Title: Rattus norvegicus Synj1 Synaptojanin-1 [Q62910]

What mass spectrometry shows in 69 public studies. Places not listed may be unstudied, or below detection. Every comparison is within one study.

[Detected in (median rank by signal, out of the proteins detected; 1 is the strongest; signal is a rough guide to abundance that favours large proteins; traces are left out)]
- lateral septum; rank 49 of 3800 (1 study)
- frontal cortex; rank 120 of 5800 (2 studies, 79 to 160)
- medial amygdala; rank 120 of 4500 (1 study)
- neurointermediate lobe of pituitary; rank 160 of 7400 (2 studies, 150 to 180)
- medial prefrontal cortex; rank 140 of 4500 (1 study)
- hippocampus; rank 180 of 4000 (9 studies, middle half 89 to 210)
- neocortex; rank 180 of 3300 (1 study)
- visual cortex; rank 140 of 1900 (1 study)
- nucleus accumbens; rank 300 of 5900 (2 studies, 150 to 460)
- cerebellar white matter; rank 300 of 4900 (1 study)
- cerebellum molecular layer; rank 310 of 5100 (1 study)
- brain; rank 360 of 3200 (9 studies, middle half 120 to 440)
- cerebral cortex; rank 430 of 3900 (1 study)
- spinal cord; rank 560 of 5500 (4 studies, 410 to 1000)
- cortical neurons; rank 470 of 3300 (2 studies, 430 to 520)
- trigeminal ganglion; rank 580 of 4800 (1 study)
- retina; rank 220 of 520 (2 studies, 200 to 240)
- INS-1 832/13 cells; rank 790 of 3200 (1 study)
- INS-1 cells; rank 1100 of 5000 (1 study)
- spinal dorsal horn; rank 740 of 1700 (1 study)
- cultured neuronal cells; rank 1600 of 6300 (1 study)
- oligodendrocyte precursor cells; rank 1200 of 3400 (1 study)
- NR8383 cells; rank 1300 of 3700 (2 studies, 860 to 1700)
- NR8383 macrophages; rank 830 of 1300 (1 study)
- INS-1E cells; rank 2400 of 10000 (1 study)
- PC12 cells; rank 1600 of 3600 (3 studies, 780 to 1700)
- lung; rank 2500 of 7600 (2 studies, 1600 to 3400)
- cochlea; rank 1300 of 2000 (1 study)
- bone marrow mesenchymal stromal cells; rank 2500 of 7300 (1 study)
- kidney; rank 2600 of 7300 (3 studies, 1700 to 3100)
- cardiomyocytes; rank 2300 of 5500 (1 study)
- spleen; rank 1700 of 2600 (1 study)
- heart; rank 2900 of 6500 (2 studies, 2000 to 3700)
- left atrium; rank 2700 of 5600 (1 study)
- right atrium; rank 2900 of 5700 (1 study)
- spermatids; rank 2700 of 4200 (1 study)
- right ventricle; rank 3100 of 5300 (1 study)
- spermatocytes; rank 2900 of 4300 (1 study)
- left ventricle; rank 3400 of 5400 (1 study)
- glomerulus; rank 3800 of 6200 (1 study)
- primitive heart tube; rank 4800 of 7100 (1 study)

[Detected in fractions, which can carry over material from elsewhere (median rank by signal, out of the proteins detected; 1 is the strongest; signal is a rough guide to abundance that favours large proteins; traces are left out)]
- frontal cortex, synaptosomes; rank 99 of 6700 (1 study)
- cultured neurons, membranes; rank 77 of 2300 (1 study)
- hippocampus, synaptoneurosomes; rank 120 of 3800 (1 study)
- prefrontal cortex, synaptosomes; rank 86 of 1800 (1 study)
- prefrontal cortex, cytosol; rank 72 of 1200 (2 studies, 71 to 72)
- prefrontal cortex, synaptosol; rank 78 of 850 (1 study)
- prefrontal cortex, non-synaptic mitochondria; rank 92 of 960 (1 study)
- hippocampus, synaptosomes; rank 140 of 2100 (1 study)
- striatum, membranes; rank 200 of 2400 (1 study)
- brain, synaptic vesicles; rank 370 of 2300 (2 studies, 340 to 400)
- INS-1E cells, cytoplasm; rank 1100 of 6800 (1 study)
- INS-1E cells, nucleus; rank 2500 of 9300 (1 study)

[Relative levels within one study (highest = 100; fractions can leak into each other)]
- brain 100, spleen 6, heart 6, lung 4, down to liver 3
- testis 100, kidney 61, lung 60
- fractions of INS-1E cells: cytoplasm 100, whole 30, nucleus 28, membranes 11

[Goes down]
- Staufen2 knockdown vs control shRNA [cultured cortical neurons of rat]: 1.6-fold (n=4)

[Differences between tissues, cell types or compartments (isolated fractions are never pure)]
- synaptic vesicle fraction vs synaptosome fraction [Rattus norvegicus brain]: 1.6-fold lower (n=3)
- cytoplasm vs total lysate [Rattus norvegicus INS-1E cells]: 2.4-fold higher (n=3)
- membrane fraction vs total lysate [Rattus norvegicus INS-1E cells]: 3.4-fold lower (n=3)
- left atrium vs left ventricle [heart tissue of rats]: 1.9-fold higher (n=3)
- liver vs brain [Rattus norvegicus]: 38-fold lower (n=8, technical repeats)
- testis vs kidney [Rattus norvegicus]: 1.7-fold higher (n=4)